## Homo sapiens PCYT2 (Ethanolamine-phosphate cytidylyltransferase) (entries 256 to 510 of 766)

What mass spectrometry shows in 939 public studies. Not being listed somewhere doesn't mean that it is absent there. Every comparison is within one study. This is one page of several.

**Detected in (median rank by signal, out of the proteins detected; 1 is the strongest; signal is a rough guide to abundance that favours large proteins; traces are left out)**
THP-1 cells — no. 2100 of 5500 (14 studies, middle half 1100 to 2300)
LP-1 cells — no. 2500 of 8100 (1 study)
nasal epithelium ALI culture (Homo sapiens with Severe acute respiratory syndrome coronavirus 2) — no. 1900 of 4300 (1 study)
glioma stem cells — no. 2600 of 8500 (2 studies, 2100 to 3100)
pancreatic tumor — no. 2500 of 7600 (3 studies, 1600 to 2500)
MDA-MB-231 cells — no. 1900 of 4700 (31 studies, middle half 1700 to 2500)
neutrophils — no. 1800 of 3900 (2 studies, 1500 to 2000)
HT-1080 cells — no. 2300 of 6600 (4 studies, 1700 to 3600)
hESC-derived organoids — no. 2400 of 7200 (1 study)
MEL202 R625G-DEG cells — no. 2500 of 7900 (1 study)
induced neurons — no. 2500 of 7600 (3 studies, 2300 to 3000)
articular chondrocytes — no. 2400 of 7200 (1 study)
olfactory mucosa — no. 1600 of 3300 (1 study)
pancreatic cancer cells — no. 2400 of 7000 (2 studies, 1800 to 3000)
HPAC cells — no. 1800 of 4100 (2 studies, 1400 to 2200)
coronary artery endothelial cells — no. 2000 of 4700 (3 studies, 1400 to 2900)
visceral adipose tissue — no. 1400 of 2300 (3 studies, 480 to 1500)
iPSC-derived midbrain dopaminergic neurons — no. 2400 of 6800 (2 studies, 2200 to 2500)
neurons — no. 2200 of 5800 (1 study)
NLF cells — no. 1700 of 3600 (1 study)
PLB-985 cells — no. 2200 of 5900 (1 study)
cardiac endothelial cells — no. 2600 of 8400 (1 study)
SKM-1 cells — no. 2200 of 6000 (1 study)
cardiac organoids — no. 2100 of 5200 (2 studies, 1800 to 2400)
ileum — no. 1700 of 3500 (1 study)
NUGC cells — no. 1400 of 2200 (1 study)
cardiac fibroblasts — no. 1800 of 3900 (1 study)
OCI-Ly1 cells — no. 2600 of 7900 (1 study)
synovial membrane — no. 2400 of 7000 (1 study)
naive T cells — no. 2100 of 5400 (1 study)
thyroid — no. 1300 of 1900 (1 study)
colon — no. 1900 of 4400 (5 studies, 1900 to 2800)
SH-SY5Y cells — no. 2500 of 7500 (13 studies, middle half 2100 to 3300)
OKF6/TERT1 cells — no. 1900 of 4100 (1 study)
lymphoma cell lines — no. 2800 of 9100 (1 study)
skin fibroblasts — no. 2000 of 4500 (6 studies, 1600 to 3300)
RMG-1 cells — no. 1500 of 2500 (1 study)
MDA-MB-468 cells — no. 2200 of 5600 (5 studies, 1600 to 2900)
prostate cancer organoids — no. 2500 of 7100 (1 study)
brain microvascular endothelial cells — no. 2100 of 4900 (5 studies, 1800 to 2800)
memory T cells — no. 2200 of 5500 (1 study)
pancreatic stellate cells — no. 1900 of 4200 (1 study)
medulla oblongata — no. 1600 of 2900 (1 study)
1321N1 cells — no. 3100 of 11000 (1 study)
kidney endothelial cells — no. 2700 of 8500 (1 study)
OVSAHO cells — no. 2100 of 5000 (1 study)
lung endothelial cells — no. 2700 of 8500 (1 study)
Ishikawa cells — no. 2500 of 6800 (1 study)
NB1 cells — no. 2700 of 8300 (2 studies, 2300 to 3200)
iPSC-derived cortical neurons — no. 2200 of 5500 (2 studies, 1900 to 2500)
N/TERT keratinocytes — no. 2000 of 4700 (1 study)
iPSC-derived neural cells — no. 2700 of 8300 (1 study)
iPSC-derived myoblasts — no. 2300 of 5700 (1 study)
Capan-2 cells — no. 2100 of 4900 (1 study)
iPSC-derived neuronal cells — no. 2600 of 7600 (1 study)
HCT116 cells — no. 2300 of 5800 (27 studies, middle half 1800 to 2600)
liver sinusoidal endothelial cells — no. 2500 of 6800 (1 study)
germinal vesicle oocytes — no. 2300 of 6000 (1 study)
neural progenitor cells — no. 2600 of 7300 (3 studies, 1600 to 3400)
EOL-1 cells — no. 2300 of 5900 (1 study)
3D bone model — no. 1700 of 3300 (1 study)
colon cancer cells — no. 2400 of 6100 (1 study)
RPE1 cells — no. 2200 of 5100 (2 studies, 2000 to 2300)
1BR3-hTERT cells — no. 2600 of 7400 (1 study)
AGS cells — no. 2200 of 5300 (3 studies, 2100 to 2600)
air-liquid interface bronchial epithelial cultures (Homo sapiens with Rhinovirus C) — no. 1300 of 1900 (1 study)
pericytes (Homo sapiens with Human immunodeficiency virus 1 with Severe acute respiratory syndrome coronavirus 2) — no. 2500 of 6500 (1 study)
iPSC-derived neurons — no. 2600 of 7500 (4 studies, 1400 to 3200)
NBL-S cells — no. 1900 of 3900 (1 study)
MAST109 cells — no. 2900 of 8700 (1 study)
bronchial epithelial cells (Homo sapiens with Severe acute respiratory syndrome-related coronavirus) — no. 2300 of 5400 (1 study)
THP-1 macrophages — no. 2300 of 5500 (7 studies, 1500 to 3200)
HEL cells — no. 2300 of 5500 (1 study)
HK-2 cells (Homo sapiens with Severe acute respiratory syndrome coronavirus 2) — no. 2000 of 4300 (1 study)
trophectoderm-like cells — no. 2800 of 8600 (1 study)
pancreatic stroma — no. 2200 of 5300 (1 study)
SUM159PT cells — no. 2300 of 5600 (5 studies, 1800 to 4900)
Calu-3 cells (Homo sapiens with Severe acute respiratory syndrome coronavirus 2) — no. 2600 of 7400 (4 studies, 920 to 3300)
DLD-1 cells — no. 2000 of 4200 (8 studies, middle half 1700 to 2600)
iPSC-derived retinal pigment epithelium — no. 2700 of 7600 (1 study)
brain organoids (Homo sapiens with Oropouche virus) — no. 2200 of 5200 (1 study)
luminal progenitor cells — no. 2400 of 5800 (1 study)
honeycomb cyst airway — no. 1800 of 3500 (1 study)
EBC-1 cells — no. 2600 of 7100 (1 study)
BJ-5ta cells — no. 2500 of 6400 (1 study)
NB4 cells — no. 2200 of 4900 (2 studies, 2000 to 2300)
CD34+ hematopoietic stem/progenitor cells — no. 2600 of 7000 (1 study)
pericytes (Homo sapiens with Severe acute respiratory syndrome coronavirus 2) — no. 2500 of 6500 (1 study)
HCT-15 cells — no. 2400 of 5900 (2 studies, 1800 to 3000)
HFFF-TERT fibroblasts — no. 2600 of 6900 (2 studies, 2000 to 3200)
MOLT-4 cells — no. 2400 of 5600 (2 studies, 1300 to 3400)
osteosarcoma cells — no. 2700 of 7100 (1 study)
fibroblasts (Homo sapiens with Murine respirovirus) — no. 2700 of 7300 (1 study)
embryoid bodies — no. 2700 of 7200 (1 study)
EGI-1 cells — no. 2400 of 5800 (1 study)
breast tumor — no. 2200 of 4900 (3 studies, 1600 to 2400)
aortic smooth muscle cells — no. 2300 of 5300 (1 study)
MIA PaCa-2 cells — no. 2500 of 6100 (8 studies, middle half 2300 to 3100)
KGN cells — no. 2200 of 4600 (2 studies, 2000 to 2300)
dermal microvascular endothelial cells — no. 2600 of 6700 (2 studies, 2400 to 2800)
HaCaT cells — no. 2700 of 7100 (4 studies, 1600 to 3600)
LS1034 cells — no. 2800 of 7900 (1 study)
A549-hACE2 cells — no. 2600 of 6700 (1 study)
T2 cells — no. 2200 of 4700 (1 study)
lung — no. 2300 of 5300 (6 studies, 490 to 2600)
OCI-AML5 cells — no. 2500 of 5900 (1 study)
umbilical vein endothelial cells — no. 2500 of 5900 (3 studies, 1700 to 3000)
blastocyst — no. 2500 of 5800 (1 study)
COR-L24 cells — no. 3000 of 8500 (1 study)
glioblastoma tumor — no. 1800 of 3100 (1 study)
HFF-1 cells — no. 2400 of 5400 (3 studies, 1500 to 2700)
soleus muscle — no. 2200 of 4700 (2 studies, 1100 to 3400)
occipital cortex — no. 2000 of 3800 (1 study)
cultured cancer cells — no. 3000 of 8300 (1 study)
meibomian gland carcinoma cells — no. 2000 of 3800 (1 study)
aortic endothelial cells — no. 2600 of 6100 (2 studies, 1500 to 3700)
293T cells (Homo sapiens with Severe acute respiratory syndrome coronavirus 2) — no. 2900 of 7600 (1 study)
peripheral blood mononuclear cells — no. 2600 of 6100 (4 studies, 1700 to 3200)
SK-MEL-147 cells — no. 2900 of 8000 (1 study)
low-density neutrophils — no. 1900 of 3200 (1 study)
22Rv1 cells — no. 2500 of 5600 (6 studies, 2000 to 2800)
A549-hACE2 cells (Homo sapiens with Severe acute respiratory syndrome coronavirus 2) — no. 2700 of 6700 (1 study)
Calu-3 cells — no. 2900 of 7400 (2 studies, 2600 to 3200)
NIH:OVCAR-3 cells — no. 2300 of 4900 (1 study)
293T cells — no. 2900 of 7600 (1 study)
HFFF-TERT fibroblasts (Homo sapiens with Vaccinia virus) — no. 2800 of 6900 (2 studies, 2100 to 3400)
fibroblasts — no. 2700 of 6800 (5 studies, 2200 to 4100)
neural stem cells — no. 3100 of 8400 (2 studies, 3000 to 3100)
gastric cancer cell lines — no. 2900 of 7500 (1 study)
liver endothelial cells — no. 3100 of 8400 (1 study)
esophagus — no. 2600 of 5800 (3 studies, 1100 to 3200)
diffuse intrinsic pontine glioma cells — no. 2200 of 4100 (1 study)
temporal lobe — no. 2100 of 3800 (1 study)
HFFF2 cells (Homo sapiens with Human betaherpesvirus 5) — no. 2800 of 6800 (1 study)
OMM2.5 cells — no. 2000 of 3400 (1 study)
SCC61 cells — no. 1900 of 3300 (1 study)
RC-K8 cells — no. 3000 of 7800 (1 study)
rectal cancer — no. 2100 of 4000 (1 study)
iPSC-derived podocytes — no. 2000 of 3400 (1 study)
colon goblet cells — no. 2800 of 6800 (1 study)
KG-1a cells — no. 2600 of 6000 (1 study)
HEL92.1.7 cells — no. 2600 of 5800 (1 study)
exocrine pancreas parenchyma — no. 1700 of 2500 (1 study)
T cells — no. 2100 of 3700 (4 studies, 1700 to 2700)
A549 cells (Homo sapiens with Influenza A virus) — no. 3200 of 8800 (2 studies, 1800 to 4600)
HUVEC — no. 3100 of 8500 (3 studies, 2700 to 3200)
blood outgrowth endothelial cells — no. 3100 of 8300 (1 study)
MCF10A cells — no. 2800 of 6800 (6 studies, 2200 to 4100)
monocyte-derived mature dendritic cells (Homo sapiens with Human alphaherpesvirus 2) — no. 2100 of 3900 (1 study)
SK-MEL-2 cells — no. 2800 of 6600 (1 study)
organotypic epidermis — no. 2800 of 6700 (1 study)
K029A cells — no. 2800 of 6600 (1 study)
granulosa cells — no. 2500 of 5200 (2 studies, 1900 to 3000)
PC-3 cells — no. 2900 of 7200 (6 studies, 2200 to 5100)
synovial fibroblasts — no. 2700 of 6000 (1 study)
NCI-H1568 cells — no. 3000 of 7200 (1 study)
QBI-293 cells — no. 2900 of 7000 (1 study)
Hs 578T cells — no. 2600 of 5600 (2 studies, 2000 to 3300)
A2780 cells — no. 3000 of 7300 (3 studies, 2400 to 4000)
monocyte-derived mature dendritic cells — no. 2200 of 3900 (1 study)
DU145 cells — no. 2800 of 6200 (2 studies, 2600 to 3000)
monocyte-derived mature dendritic cells (Homo sapiens with Human alphaherpesvirus 1) — no. 2200 of 3900 (1 study)
colorectal adenoma — no. 2500 of 5200 (2 studies, 1900 to 3200)
H441 cells — no. 3100 of 7700 (2 studies, 2700 to 3500)
KURAMOCHI cells — no. 2500 of 5100 (1 study)
H9 embryonic stem cells — no. 2400 of 4600 (1 study)
renal proximal tubular epithelial cells (Homo sapiens with BK polyomavirus) — no. 3100 of 7500 (1 study)
giant cell tumor of bone cells — no. 3000 of 7000 (1 study)
LM2 cells — no. 3000 of 7400 (1 study)
colon mucosa — no. 2200 of 3700 (2 studies, 1900 to 2500)
lung microvascular endothelial cells — no. 2400 of 4600 (1 study)
PSN1 cells — no. 3300 of 8900 (1 study)
LOUCY cells — no. 2100 of 3600 (1 study)
NCI-H292 cells — no. 2700 of 6000 (1 study)
hTERT RPE-1 cells — no. 3100 of 7800 (2 studies, 2800 to 3400)
colorectal tumor — no. 2800 of 6100 (3 studies, 2700 to 3900)
spleen — no. 2000 of 3200 (1 study)
urothelial cells (Homo sapiens with BK polyomavirus) — no. 3100 of 7500 (1 study)
renal proximal tubular epithelial cells — no. 3100 of 7500 (1 study)
A673 cells — no. 2700 of 5900 (2 studies, 1900 to 3600)
SK-MEL-239 cells — no. 2400 of 4700 (1 study)
HFFF-TERT fibroblasts (Homo sapiens with human cytomegalovirus) — no. 2700 of 5800 (1 study)
iPSC-derived endothelial cells — no. 2900 of 6700 (1 study)
Flp-In T-REx 293 cells — no. 3300 of 8300 (1 study)
JSQ-3 cells — no. 2000 of 3300 (1 study)
urothelial cells — no. 3100 of 7500 (1 study)
BxPC-3 cells — no. 2100 of 3400 (2 studies)
glioblastoma stem cells — no. 2100 of 3400 (1 study)
BLM cells — no. 3200 of 7700 (1 study)
ARPE-19 cells — no. 2900 of 6600 (2 studies, 2300 to 3600)
endothelial cells — no. 2400 of 4300 (1 study)
LPS141 cells — no. 3000 of 6600 (1 study)
fibroblasts (Homo sapiens with human cytomegalovirus) — no. 3000 of 6600 (1 study)
differentiated neurons — no. 2100 of 3200 (1 study)
Burkitt lymphoma tumor — no. 2500 of 4900 (1 study)
SW48 cells — no. 2100 of 3400 (1 study)
microglia — no. 3100 of 7200 (1 study)
lentoid bodies — no. 3400 of 8700 (1 study)
CCRF-CEM cells — no. 2200 of 3600 (1 study)
OV81.2 cells — no. 3100 of 7200 (1 study)
iPSC-derived cardioids — no. 2500 of 4600 (1 study)
coronary artery smooth muscle cells — no. 2200 of 3600 (2 studies, 1800 to 2600)
pleura — no. 2800 of 5500 (1 study)
mature monocyte-derived dendritic cells (Homo sapiens with human herpesvirus 2) — no. 2300 of 3800 (1 study)
NCI-H1975 cells — no. 2700 of 5500 (2 studies, 1900 to 3600)
iPSC-derived macrophages — no. 3200 of 7200 (2 studies, 2900 to 3400)
mitral valve — no. 2000 of 3000 (1 study)
KBM-7 cells — no. 3200 of 7500 (1 study)
SK-OV-3 cells — no. 2600 of 4900 (1 study)
KCNR cells — no. 3500 of 8700 (1 study)
brain endothelial cells — no. 3500 of 8500 (1 study)
HEK293 Flp-In cells — no. 3500 of 8400 (1 study)
A375 cells — no. 3100 of 6800 (7 studies, 2500 to 4400)
embryonic stem cells — no. 3200 of 7200 (5 studies, 2600 to 3700)
OCI-AML2 cells — no. 2900 of 6100 (1 study)
RKO cells — no. 3200 of 7100 (4 studies, 2600 to 3600)
UPMM2 cells — no. 2100 of 3000 (1 study)
prostate cancer cells — no. 3500 of 8400 (2 studies, 2100 to 4800)
stem cell-derived islets — no. 2600 of 4700 (1 study)
pancreatic cancer cell lines — no. 2300 of 3500 (1 study)
JHOC-5 cells — no. 3200 of 6900 (2 studies, 2400 to 4000)
endothelial colony forming cells — no. 3500 of 8300 (1 study)
induced pluripotent stem cells — no. 3400 of 7800 (12 studies, middle half 3000 to 4000)
U2OS cells — no. 3200 of 7000 (10 studies, middle half 3000 to 3800)
SK-N-SH cells (Homo sapiens with Severe acute respiratory syndrome coronavirus 2) — no. 2600 of 4600 (1 study)
medulloblastoma tumor — no. 3500 of 8300 (1 study)
pluripotent stem cell-derived neurons — no. 2500 of 4100 (1 study)
transplanted colon organoids — no. 2700 of 4700 (1 study)
KM12 cells — no. 2900 of 5500 (2 studies, 1400 to 4400)
bone marrow mesenchymal progenitor cells — no. 2300 of 3500 (1 study)
platelets — no. 2300 of 3500 (3 studies, 2100 to 2400)
DAOY cells — no. 3000 of 5900 (2 studies, 2800 to 3300)
adrenal gland — no. 3300 of 6900 (2 studies, 2500 to 4000)
IGROV1 cells — no. 2800 of 5200 (1 study)
HAP1 cells — no. 3300 of 7200 (8 studies, middle half 3100 to 3600)
JJN-3 cells — no. 3600 of 8400 (1 study)
BT-20 cells — no. 3600 of 8100 (1 study)
A549-ACE2 cells (Homo sapiens with Severe acute respiratory syndrome-related coronavirus) — no. 3000 of 5700 (1 study)
Huh7 xenograft tumor (Homo sapiens with Mus musculus) — no. 2600 of 4400 (1 study)
valve interstitial cells — no. 3500 of 7600 (1 study)
high-grade glioma — no. 2700 of 4600 (1 study)
A549-ACE2 cells — no. 3000 of 5700 (1 study)
neuroblastoma cells — no. 2500 of 3800 (1 study)
KMS-34 cells — no. 2700 of 4700 (1 study)
ovarian tumor — no. 3400 of 7300 (3 studies, 2700 to 3800)
ovarian carcinoma — no. 2700 of 4400 (1 study)
HEK293T cells — no. 3400 of 7100 (20 studies, middle half 3000 to 3700)
stem cell-derived cerebral organoids — no. 3000 of 5600 (1 study)
monocyte-derived macrophages — no. 3100 of 5800 (4 studies, 2900 to 4700)
HPAF-II cells — no. 2900 of 4900 (1 study)
acute myeloid leukemia cells — no. 2700 of 4300 (1 study)
OECM-1 cells — no. 3400 of 6700 (1 study)
H4 cells — no. 2900 of 5100 (1 study)
mature monocyte-derived dendritic cells (Homo sapiens with human herpesvirus 1) — no. 2500 of 3800 (1 study)
MelJuSo cells — no. 3400 of 6700 (1 study)